**Os05g0227600, Os05g0227600 protein, Oryza sativa**

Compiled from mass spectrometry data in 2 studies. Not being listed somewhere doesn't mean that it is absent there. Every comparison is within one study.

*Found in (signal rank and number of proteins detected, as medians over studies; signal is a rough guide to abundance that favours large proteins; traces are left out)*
- shoot  rank 260 of 4300 (1 study)
- shoot (Oryza sativa with Rhizoctonia solani)  rank 340 of 4300 (1 study)
- seedling  rank 1700 of 4200 (1 study)

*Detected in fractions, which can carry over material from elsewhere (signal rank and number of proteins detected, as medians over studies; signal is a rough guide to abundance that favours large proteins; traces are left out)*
- shoot, extracellular vesicles  rank 560 of 3900 (1 study)